## Lorlatinib versus DMSO in mouse lung tumor-derived cells expressing Eml4-Alk variant 3

Cells were derived from mouse lung adenocarcinomas driven by the Eml4-Alk fusion variant 3 and treated with lorlatinib or with DMSO vehicle. Eml4-Alk arises from a chromosomal inversion that fuses part of EML4 to the ALK kinase domain, giving a constitutively active tyrosine kinase that drives tumor growth. Lorlatinib is a third-generation ALK/ROS1 inhibitor. Variant 3 is one of the most common fusion forms in human lung adenocarcinoma and has been linked to poorer responses to ALK inhibitors.

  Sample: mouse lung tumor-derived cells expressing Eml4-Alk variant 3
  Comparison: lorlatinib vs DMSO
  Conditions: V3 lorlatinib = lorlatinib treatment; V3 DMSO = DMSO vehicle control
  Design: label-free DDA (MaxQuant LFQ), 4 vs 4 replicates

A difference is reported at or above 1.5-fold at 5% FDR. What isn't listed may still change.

Of 1823 proteins tested, 54 were higher and 57 lower in “V3 lorlatinib” than in “V3 DMSO”.

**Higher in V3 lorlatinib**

| Symbol | Accession | Name | Fold change | q |
| --- | --- | --- | --- | --- |
| Sorbs2 | Q3UTJ2 | Sorbin and SH3 domain-containing protein 2 | 77-fold | 0.01 |
| Csrp1 | P97315 | Cysteine and glycine-rich protein 1 | 12-fold | 0.03 |
| Serpinb6b | O08804 | NK13 | 7-fold | 0.01 |
| Ndrg1 | Q62433 | Protein NDRG1 | 6.9-fold | 0.03 |
| Dctn2 | Q99KJ8 | Dynactin subunit 2 | 6.2-fold | 0.02 |
| Cstb | Q62426 | Cystatin-B | 5.6-fold | 0.03 |
| Cald1 | E9QA15 | Caldesmon 1 | 5.3-fold | 0.004 |
| Map1b | P14873 | Microtubule-associated protein 1B | 5-fold | 0.03 |
| Zyx | Q62523 | Zyxin | 4.9-fold | 0.04 |
| Mov10 | P23249 | Putative helicase MOV-10 | 4.1-fold | 0.05 |
| Cat | P24270 | Catalase | 3.9-fold | 0.03 |
| Maoa | Q64133 | Amine oxidase [flavin-containing] A | 3.7-fold | 0.01 |
| Samhd1 | Q60710 | Deoxynucleoside triphosphate triphosphohydrolase SAMHD1 | 3.6-fold | 0.01 |
| Tpm4 | Q6IRU2 | Tropomyosin alpha-4 chain | 3.6-fold | 0.05 |
| Myh10 | Q61879 | Myosin-10 | 3.6-fold | 0.05 |
| Dpysl3 | Q62188 | Dihydropyrimidinase-related protein 3 | 3.4-fold | 0.05 |
| Tagln2 | Q9WVA4 | Transgelin-2 | 3.1-fold | 0.03 |
| Ppp1r7 | Q3UM45 | Protein phosphatase 1 regulatory subunit 7 | 3.1-fold | 0.03 |
| Akr1b1 | P45376 | Aldo-keto reductase family 1 member B1 | 3-fold | 0.03 |
| Specc1 | Q5SXY1 | Cytospin-B | 2.9-fold | 0.03 |
| Myl6 | Q60605 | Myosin light polypeptide 6 | 2.8-fold | 0.05 |
| Dctn1 | O08788 | Dynactin subunit 1 | 2.8-fold | 0.03 |
| Hadh | Q61425 | Hydroxyacyl-coenzyme A dehydrogenase, mitochondrial | 2.8-fold | 0.05 |
| Pdlim7 | Q3TJD7 | PDZ and LIM domain protein 7 | 2.7-fold | 0.04 |
| Top2b | Q64511 | DNA topoisomerase 2-beta | 2.6-fold | 0.03 |
| Cnn3 | Q9DAW9 | Calponin-3 | 2.5-fold | 0.05 |
| Rras | P10833 | Ras-related protein R-Ras | 2.5-fold | 0.03 |
| Sh3bgrl3 | Q91VW3 | SH3 domain-binding glutamic acid-rich-like protein 3 | 2.5-fold | 0.05 |
| Nnt | Q61941 | NAD(P) transhydrogenase, mitochondrial | 2.5-fold | 0.05 |
| Ptpn11 | P35235 | Tyrosine-protein phosphatase non-receptor type 11 | 2.3-fold | 0.05 |
| Cav1 | P49817 | Caveolin-1 | 2.2-fold | 0.05 |
| Gstm1 | P10649 | Glutathione S-transferase Mu 1 | 2.1-fold | 0.04 |
| Ahcyl1 | Q80SW1 | S-adenosylhomocysteine hydrolase-like protein 1 | 2.1-fold | 0.04 |
| Eci1 | P42125 | Enoyl-CoA delta isomerase 1, mitochondrial | 2.1-fold | 0.05 |
| Actr1b | Q8R5C5 | Beta-centractin | 2-fold | 0.03 |
| Atp5pd | Q9DCX2 | ATP synthase peripheral stalk subunit d, mitochondrial | 2-fold | 0.05 |
| Arpc3 | Q9JM76 | Actin-related protein 2/3 complex subunit 3 | 1.9-fold | 0.05 |
| Blvra | Q9CY64 | Biliverdin reductase A | 1.9-fold | 0.05 |
| Acadl | P51174 | Long-chain specific acyl-CoA dehydrogenase, mitochondrial | 1.9-fold | 0.03 |
| Pebp1 | P70296 | Phosphatidylethanolamine-binding protein 1 | 1.8-fold | 0.03 |
| Chchd3 | Q9CRB9 | MICOS complex subunit Mic19 | 1.8-fold | 0.05 |
| Plin3 | Q9DBG5 | Perilipin-3 | 1.8-fold | 0.05 |
| Pitrm1 | Q8K411 | Presequence protease, mitochondrial | 1.7-fold | 0.05 |
| Mdh1 | P14152 | Malate dehydrogenase, cytoplasmic | 1.7-fold | 0.05 |
| Anxa6 | F8WIT2 | Annexin | 1.6-fold | 0.05 |
| Cs | Q9CZU6 | Citrate synthase, mitochondrial | 1.6-fold | 0.04 |
| Immt | Q8CAQ8 | MICOS complex subunit Mic60 | 1.6-fold | 0.04 |

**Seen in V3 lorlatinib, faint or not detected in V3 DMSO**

| Symbol | Accession | Protein name | Replicates detected |
| --- | --- | --- | --- |
| Fn1 | P11276 | Fibronectin | 4/4 |
| Akap12 | Q9WTQ5 | A-kinase anchor protein 12 | 4/4 |
| Ddah1 | Q9CWS0 | N(G),N(G)-dimethylarginine dimethylaminohydrolase 1 | 4/4 |
| Hspb1 | P14602 | Heat shock protein beta-1 | 4/4 |
| Ctsd | P18242 | Cathepsin D | 4/4 |
| Rnpep | Q8VCT3 | Aminopeptidase B | 4/4 |
| Cox5b | P19536 | Cytochrome c oxidase subunit 5B, mitochondrial | 4/4 |

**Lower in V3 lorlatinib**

| Gene | Accession | Protein name | Fold change | q |
| --- | --- | --- | --- | --- |
| Stom | P54116 | Stomatin | 6.7-fold | 0.05 |
| Ptma | P26350 | Prothymosin alpha | 4.1-fold | 0.02 |
| Ccdc86 | Q9JJ89 | Coiled-coil domain-containing protein 86 | 2.9-fold | 0.05 |
| 2200002D01Rik | Q9D809 | RIKEN cDNA 2200002D01 gene | 2.8-fold | 0.04 |
| Mrto4 | Q9D0I8 | mRNA turnover protein 4 homolog | 2.8-fold | 0.03 |
| Anxa2 | P07356 | Annexin A2 | 2.7-fold | 0.01 |
| Eif1ad | Q3THJ3 | Probable RNA-binding protein EIF1AD | 2.7-fold | 0.03 |
| Pabpc4 | A3KFU5 | Polyadenylate-binding protein | 2.6-fold | 0.02 |
| Rrm2 | P11157 | Ribonucleoside-diphosphate reductase subunit M2 | 2.6-fold | 0.03 |
| Rrbp1 | Q99PL5 | Ribosome-binding protein 1 | 2.6-fold | 0.03 |
| Tcof1 | O08784 | Treacle protein | 2.5-fold | 0.05 |
| Ftsj3 | Q9DBE9 | pre-rRNA 2'-O-ribose RNA methyltransferase FTSJ3 | 2.4-fold | 0.03 |
| Casp3 | P70677 | Caspase-3 | 2.3-fold | 0.05 |
| Gtpbp4 | Q99ME9 | GTP-binding protein 4 | 2.3-fold | 0.04 |
| Rpl29 | P47915 | Large ribosomal subunit protein eL29 | 2.2-fold | 0.04 |
| Rsl1d1 | Q8BVY0 | Ribosomal L1 domain-containing protein 1 | 2.2-fold | 0.03 |
| Eif5 | P59325 | Eukaryotic translation initiation factor 5 | 2.1-fold | 0.05 |
| Arhgef2 | Q60875 | Rho guanine nucleotide exchange factor 2 | 2.1-fold | 0.03 |
| Akt1s1 | Q9D1F4 | Proline-rich AKT1 substrate 1 | 2.1-fold | 0.04 |
| Ddx27 | Q921N6 | Probable ATP-dependent RNA helicase DDX27 | 2-fold | 0.05 |
| Ddx21 | Q9JIK5 | Nucleolar RNA helicase 2 | 2-fold | 0.03 |
| Dnmt1 | P13864 | DNA (cytosine-5)-methyltransferase 1 | 2-fold | 0.04 |
| Ebna1bp2 | Q9D903 | Probable rRNA-processing protein EBP2 | 1.9-fold | 0.03 |
| Sh3pxd2b | A2AAY5 | SH3 and PX domain-containing protein 2B | 1.9-fold | 0.05 |
| Rpl18 | P35980 | Large ribosomal subunit protein eL18 | 1.9-fold | 0.03 |
| Nolc1 | E9Q5C9 | Nucleolar and coiled-body phosphoprotein 1 | 1.9-fold | 0.03 |
| Hnrnpc | Q9Z204 | Heterogeneous nuclear ribonucleoproteins C1/C2 | 1.9-fold | 0.03 |
| Rpl19 | P84099 | Large ribosomal subunit protein eL19 | 1.9-fold | 0.04 |
| Pls3 | Q99K51 | Plastin-3 | 1.8-fold | 0.03 |
| Srsf1 | Q6PDM2 | Serine/arginine-rich splicing factor 1 | 1.8-fold | 0.03 |
| Rpl6 | P47911 | Large ribosomal subunit protein eL6 | 1.8-fold | 0.03 |
| Fau | P62862 | Ubiquitin-like FUBI-ribosomal protein eS30 fusion protein | 1.8-fold | 0.05 |
| Rpl13 | P47963 | Large ribosomal subunit protein eL13 | 1.8-fold | 0.03 |
| Srm | Q64674 | Spermidine synthase | 1.8-fold | 0.04 |
| Rps5 | P97461 | Small ribosomal subunit protein uS7 | 1.8-fold | 0.04 |
| Eif4g1 | E9PVC5 | Eukaryotic translation initiation factor 4, gamma 1 | 1.7-fold | 0.03 |
| Rpl22 | P67984 | Large ribosomal subunit protein eL22 | 1.7-fold | 0.05 |
| Cmpk1 | Q9DBP5 | UMP-CMP kinase | 1.7-fold | 0.05 |
| Pkm | P52480 | Pyruvate kinase PKM | 1.7-fold | 0.03 |
| Rpl4 | Q9D8E6 | Large ribosomal subunit protein uL4 | 1.7-fold | 0.04 |
| Ehd4 | Q9EQP2 | EH domain-containing protein 4 | 1.7-fold | 0.05 |
| Rpl14 | Q9CR57 | Large ribosomal subunit protein eL14 | 1.7-fold | 0.04 |
| Fasn | P19096 | Fatty acid synthase | 1.7-fold | 0.04 |
| Atp2a2 | O55143 | Sarcoplasmic/endoplasmic reticulum calcium ATPase 2 | 1.6-fold | 0.05 |
| Rps3a | P97351 | Small ribosomal subunit protein eS1 | 1.6-fold | 0.03 |
| Nifk | Q91VE6 | MKI67 FHA domain-interacting nucleolar phosphoprotein | 1.6-fold | 0.05 |
| Rps6 | P62754 | Small ribosomal subunit protein eS6 | 1.6-fold | 0.05 |
| Phgdh | Q61753 | D-3-phosphoglycerate dehydrogenase | 1.6-fold | 0.05 |
| Rpl7 | P14148 | Large ribosomal subunit protein uL30 | 1.5-fold | 0.05 |
| Ddx3x/D1Pas1 | Q62167 | ATP-dependent RNA helicase DDX3X | 1.5-fold | 0.05 |
| Rps11 | P62281 | Small ribosomal subunit protein uS17 | 1.5-fold | 0.05 |
| Rpl27a | P14115 | Large ribosomal subunit protein uL15 | 1.5-fold | 0.05 |

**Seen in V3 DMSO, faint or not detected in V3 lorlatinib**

| Symbol | Accession | Protein name | Replicates detected |
| --- | --- | --- | --- |
| Clu | Q06890 | Clusterin | 4/4 |
| Itga6 | Q61739 | Integrin alpha-6 | 4/4 |
| Tfap4 | Q9JIZ5 | Activator protein 4 | 4/4 |
| Nol4l | Q6DIB4 | Nucleolar protein 4-like | 4/4 |
| Bcl2l1 | Q64373 | Bcl-2-like protein 1 | 4/4 |

Proteins of ribosome biogenesis and the nucleolus fall with treatment, including Ddx21, Nolc1, Gtpbp4, Rsl1d1 and several ribosomal proteins, along with the ribonucleotide reductase subunit Rrm2. This fits slowed growth and reduced mTOR signalling after ALK blockade. Actin stress-fiber and contractile proteins such as caldesmon, zyxin, tropomyosin-4, calponin-3 and Csrp1 rise.